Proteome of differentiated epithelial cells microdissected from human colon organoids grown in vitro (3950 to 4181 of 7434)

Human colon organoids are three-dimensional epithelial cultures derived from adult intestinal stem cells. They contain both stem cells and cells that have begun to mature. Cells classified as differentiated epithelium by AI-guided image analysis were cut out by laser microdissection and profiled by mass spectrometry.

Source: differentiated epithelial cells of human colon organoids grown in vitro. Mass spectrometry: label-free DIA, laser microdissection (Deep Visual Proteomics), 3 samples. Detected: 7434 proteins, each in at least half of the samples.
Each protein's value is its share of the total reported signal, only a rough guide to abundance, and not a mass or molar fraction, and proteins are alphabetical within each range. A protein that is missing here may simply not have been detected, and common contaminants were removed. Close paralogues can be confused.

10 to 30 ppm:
* ABCA9, ATP-binding cassette sub-family A member 9
* ACAD11, Acyl-CoA dehydrogenase family member 11
* ADAM17, Disintegrin and metalloproteinase domain-containing protein 17
* ANKRD30B, Ankyrin repeat domain-containing protein 30B
* APIP, Methylthioribulose-1-phosphate dehydratase
* ARHGAP32, Rho GTPase-activating protein 32
* ARL15, ADP-ribosylation factor-like protein 15
* ARL3, ADP-ribosylation factor-like protein 3
* ARL5B, ADP-ribosylation factor-like protein 5B
* ARSB, Arylsulfatase B
* ASPSCR1, Tether containing UBX domain for GLUT4
* ATP10B, Phospholipid-transporting ATPase VB
* ATP2B3, Plasma membrane calcium-transporting ATPase 3
* ATP5MJ, ATP synthase F(0) complex subunit j, mitochondrial
* ATR, Serine/threonine-protein kinase ATR
* AUP1, Lipid droplet-regulating VLDL assembly factor AUP1
* AVIL, Advillin
* B3GNT3, N-acetyllactosaminide beta-1,3-N-acetylglucosaminyltransferase 3
* BAIAP2L2, BAR/IMD domain-containing adapter protein 2-like 2
* BCL2L14, Apoptosis facilitator Bcl-2-like protein 14
* BRD2, Bromodomain-containing protein 2
* BSCL2, Seipin
* C19orf25, UPF0449 protein C19orf25
* C1GALT1, Glycoprotein-N-acetylgalactosamine 3-beta-galactosyltransferase 1
* CAVIN3, Caveolae-associated protein 3
* CCDC93, Coiled-coil domain-containing protein 93
* CDC42EP5, Cdc42 effector protein 5
* CDS1, Phosphatidate cytidylyltransferase 1
* CEP170B, Centrosomal protein of 170 kDa protein B
* CGGBP1, CGG triplet repeat-binding protein 1
* CHP2, Calcineurin B homologous protein 2
* CLCN3, H(+)/Cl(-) exchange transporter 3
* CLP1, Polyribonucleotide 5'-hydroxyl-kinase Clp1
* CMTM6, CKLF-like MARVEL transmembrane domain-containing protein 6
* CNNM3, Metal transporter CNNM3
* CNTLN, Centlein
* COL6A1, Collagen alpha-1(VI) chain
* COMMD10, COMM domain-containing protein 10
* COMMD9, COMM domain-containing protein 9
* CP, Ceruloplasmin
* CPEB2, Cytoplasmic polyadenylation element-binding protein 2
* CREG1, Protein CREG1
* CRYZL1, Quinone oxidoreductase-like protein 1
* CSTF2T, Cleavage stimulation factor subunit 2 tau variant
* CTDSP1, Carboxy-terminal domain RNA polymerase II polypeptide A small phosphatase 1
* DBN1, Drebrin
* DCAKD, Dephospho-CoA kinase domain-containing protein
* DDX56, Probable ATP-dependent RNA helicase DDX56
* DDX60, Probable ATP-dependent RNA helicase DDX60
* DHTKD1, 2-oxoadipate dehydrogenase complex component E1
* DHX38, Pre-mRNA-splicing factor ATP-dependent RNA helicase PRP16
* DNAJB2, DnaJ homolog subfamily B member 2
* DNTTIP2, Deoxynucleotidyltransferase terminal-interacting protein 2
* DOCK9, Dedicator of cytokinesis protein 9
* DPP9, Dipeptidyl peptidase 9
* DTX3L, E3 ubiquitin-protein ligase DTX3L
* DUSP14, Dual specificity protein phosphatase 14
* DVL2, Segment polarity protein dishevelled homolog DVL-2
* DYSF, Dysferlin
* EARS2, Nondiscriminating glutamyl-tRNA synthetase EARS2, mitochondrial
* ECHDC2, Enoyl-CoA hydratase domain-containing protein 2, mitochondrial
* EIF1AD, Probable RNA-binding protein EIF1AD
* ELOA, Elongin-A
* EPB41L5, Band 4.1-like protein 5
* EPHA2, Ephrin type-A receptor 2
* EPHB3, Ephrin type-B receptor 3
* ERN2, Serine/threonine-protein kinase/endoribonuclease IRE2
* EXOC6B, Exocyst complex component 6B
* FAM32A, Protein FAM32A
* FAM83D, Protein FAM83D
* FCGRT, IgG receptor FcRn large subunit p51
* FHIP2A, FHF complex subunit HOOK interacting protein 2A
* FOCAD, Focadhesin
* FPGT, Fucose-1-phosphate guanylyltransferase
* FUNDC2, FUN14 domain-containing protein 2
* GAL3ST2, Galactose-3-O-sulfotransferase 2
* GBP2, Guanylate-binding protein 2
* GGA2, ADP-ribosylation factor-binding protein GGA2
* GGT1, Glutathione hydrolase 1 proenzyme
* GID8, Glucose-induced degradation protein 8 homolog
* GLYCTK, Glycerate kinase
* GM2A, Ganglioside GM2 activator
* GPALPP1, GPALPP motifs-containing protein 1
* GTF2E1, General transcription factor IIE subunit 1
* GTF3C1, General transcription factor 3C polypeptide 1
* GTF3C3, General transcription factor 3C polypeptide 3
* HDAC3, Histone deacetylase 3
* HGH1, Protein HGH1 homolog
* HINT3, Adenosine 5'-monophosphoramidase HINT3
* IMP3, U3 small nucleolar ribonucleoprotein protein IMP3
* IRF9, Interferon regulatory factor 9
* IRS2, Insulin receptor substrate 2
* ISCA2, Iron-sulfur cluster assembly 2 homolog, mitochondrial
* KDM3A, Lysine-specific demethylase 3A
* KHK, Ketohexokinase
* KIF1B, Kinesin-like protein KIF1B
* KRT7, Keratin, type II cytoskeletal 7
* KRTCAP3, Keratinocyte-associated protein 3
* LAMA2, Laminin subunit alpha-2
* LIMCH1, LIM and calponin homology domains-containing protein 1
* LMAN2L, VIP36-like protein
* LMF2, Lipase maturation factor 2
* LRCH1, Leucine-rich repeat and calponin homology domain-containing protein 1
* LSG1, Large subunit GTPase 1 homolog
* MAN1A2, Mannosyl-oligosaccharide 1,2-alpha-mannosidase IB
* MAN2C1, Alpha-mannosidase 2C1
* MAP7D2, MAP7 domain-containing protein 2
* MAPKBP1, Mitogen-activated protein kinase-binding protein 1
* MBLAC2, Acyl-coenzyme A thioesterase MBLAC2
* MEAF6, Chromatin modification-related protein MEAF6
* METTL14, N(6)-adenosine-methyltransferase non-catalytic subunit METTL14
* MON2, Protein MON2 homolog
* MPZL2, Myelin protein zero-like protein 2
* MRPL16, Large ribosomal subunit protein uL16m
* MRPL21, Large ribosomal subunit protein bL21m
* MRPS33, Small ribosomal subunit protein mS33
* MSRA, Mitochondrial peptide methionine sulfoxide reductase
* NAA20, N-alpha-acetyltransferase 20
* NAA35, N-alpha-acetyltransferase 35, NatC auxiliary subunit
* NCBP3, Nuclear cap-binding protein subunit 3
* NCKIPSD, NCK-interacting protein with SH3 domain
* NDUFA11, NADH dehydrogenase [ubiquinone] 1 alpha subcomplex subunit 11
* NEO1, Neogenin
* NFKBIA, NF-kappa-B inhibitor alpha
* NHERF4, Na(+)/H(+) exchange regulatory cofactor NHE-RF4
* NIPBL, Nipped-B-like protein
* NOXO1, NADPH oxidase organizer 1
* NUDT6, Nucleoside diphosphate-linked moiety X motif 6
* ORM1, Alpha-1-acid glycoprotein 1
* OSBPL11, Oxysterol-binding protein-related protein 11
* OXSM, 3-oxoacyl-[acyl-carrier-protein] synthase, mitochondrial
* PAAF1, Proteasomal ATPase-associated factor 1
* PACS1, Phosphofurin acidic cluster sorting protein 1
* PAFAH2, Platelet-activating factor acetylhydrolase 2, cytoplasmic
* PANK4, 4'-phosphopantetheine phosphatase
* PARS2, Probable proline--tRNA ligase, mitochondrial
* PCM1, Pericentriolar material 1 protein
* PDZD8, PDZ domain-containing protein 8
* PGGT1B, Geranylgeranyl transferase type-1 subunit beta
* POFUT1, GDP-fucose protein O-fucosyltransferase 1
* POLR3A, DNA-directed RNA polymerase III subunit RPC1
* POP1, Ribonucleases P/MRP protein subunit POP1
* POP7, Ribonuclease P protein subunit p20
* PPP2R5C, Serine/threonine-protein phosphatase 2A 56 kDa regulatory subunit gamma isoform
* PPWD1, Peptidylprolyl isomerase domain and WD repeat-containing protein 1
* PROX1, Prospero homeobox protein 1
* PRR4, Isoform of P02810, Proline-rich protein 4
* PTPRA, Receptor-type tyrosine-protein phosphatase alpha
* PYY, Peptide YY
* QTRT1, Queuine tRNA-ribosyltransferase catalytic subunit 1
* REPS2, RalBP1-associated Eps domain-containing protein 2
* RFT1, Man(5)GlcNAc(2)-PP-dolichol translocation protein RFT1
* RGS12, Regulator of G-protein signaling 12
* RHOF, Rho-related GTP-binding protein RhoF
* RMC1, Regulator of MON1-CCZ1 complex
* RPF2, Ribosome production factor 2 homolog
* RREB1, Ras-responsive element-binding protein 1
* RSL24D1, Probable ribosome biogenesis protein RLP24
* RUFY2, RUN and FYVE domain-containing protein 2
* RXRB, Retinoic acid receptor RXR-beta
* SAT2, Thialysine N-epsilon-acetyltransferase
* SBNO1, Protein strawberry notch homolog 1
* SCAF11, Protein SCAF11
* SEMA4G, Semaphorin-4G
* SERF2, Small EDRK-rich factor 2
* SF3B5, Splicing factor 3B subunit 5
* SFXN2, Sideroflexin-2
* SH3PXD2A, SH3 and PX domain-containing protein 2A
* SLC26A6, Solute carrier family 26 member 6
* SLC35B3, Adenosine 3'-phospho 5'-phosphosulfate transporter 2
* SLC35F5, Solute carrier family 35 member F5
* SLC4A4, Electrogenic sodium bicarbonate cotransporter 1
* SLU7, Pre-mRNA-splicing factor SLU7
* SMAD4, Mothers against decapentaplegic homolog 4
* SMPD3, Sphingomyelin phosphodiesterase 3
* SNF8, Vacuolar-sorting protein SNF8
* SNRNP27, U4/U6.U5 small nuclear ribonucleoprotein 27 kDa protein
* SOS1, Son of sevenless homolog 1
* SPECC1, Cytospin-B
* SRBD1, S1 RNA-binding domain-containing protein 1
* STK25, Serine/threonine-protein kinase 25
* STRN3, Striatin-3
* STRN4, Striatin-4
* STXBP5, Syntaxin-binding protein 5
* TAMM41, Phosphatidate cytidylyltransferase, mitochondrial
* TBC1D8B, TBC1 domain family member 8B
* TCF25, Ribosome quality control complex subunit TCF25
* TCIRG1, V-type proton ATPase 116 kDa subunit a 3
* TEX10, Testis-expressed protein 10
* THOC6, THO complex subunit 6
* TIMM17B, Mitochondrial import inner membrane translocase subunit Tim17-B
* TIMM50, Mitochondrial import inner membrane translocase subunit TIM50
* TMC6, Transmembrane channel-like protein 6
* TMEM209, Transmembrane protein 209
* TMEM41A, Transmembrane protein 41A
* TMEM70, Transmembrane protein 70, mitochondrial
* TMX2, Thioredoxin-related transmembrane protein 2
* TMX4, Thioredoxin-related transmembrane protein 4
* TOMM7, Mitochondrial import receptor subunit TOM7 homolog
* TRAFD1, TRAF-type zinc finger domain-containing protein 1
* TRAPPC2L, Trafficking protein particle complex subunit 2-like protein
* TREX2, Three prime repair exonuclease 2
* TRIM29, Tripartite motif-containing protein 29
* TRIM46, Tripartite motif-containing protein 46
* TRMT11, tRNA (guanine(10)-N(2))-methyltransferase TRMT11
* TRMT6, tRNA (adenine(58)-N(1))-methyltransferase non-catalytic subunit TRM6
* TUBGCP3, Gamma-tubulin complex component 3
* TUFT1, Tuftelin
* UBA7, Ubiquitin-like modifier-activating enzyme 7
* UBE2H, Ubiquitin-conjugating enzyme E2 H
* UBE4B, Ubiquitin conjugation factor E4 B
* UBR1, E3 ubiquitin-protein ligase UBR1
* UBR3, E3 ubiquitin-protein ligase UBR3
* UBR5, E3 ubiquitin-protein ligase UBR5
* UGT1A8, UDP-glucuronosyltransferase 1A8
* UNC119B, Protein unc-119 homolog B
* VPS11, Vacuolar protein sorting-associated protein 11 homolog
* VPS37A, Vacuolar protein sorting-associated protein 37A
* VPS37C, Vacuolar protein sorting-associated protein 37C
* VPS45, Vacuolar protein sorting-associated protein 45
* WAPL, Wings apart-like protein homolog
* WARS2, Tryptophan--tRNA ligase, mitochondrial
* WTAP, Pre-mRNA-splicing regulator WTAP
* XIAP, E3 ubiquitin-protein ligase XIAP
* XPNPEP3, Xaa-Pro aminopeptidase 3
* XPO5, Exportin-5
* XRN1, 5'-3' exoribonuclease 1
* YIPF6, Protein YIPF6
* YME1L1, ATP-dependent zinc metalloprotease YME1L1
* YOD1, Ubiquitin thioesterase OTU1
* ZNG1B, Zinc-regulated GTPase metalloprotein activator 1B
* ZPR1, Zinc finger protein ZPR1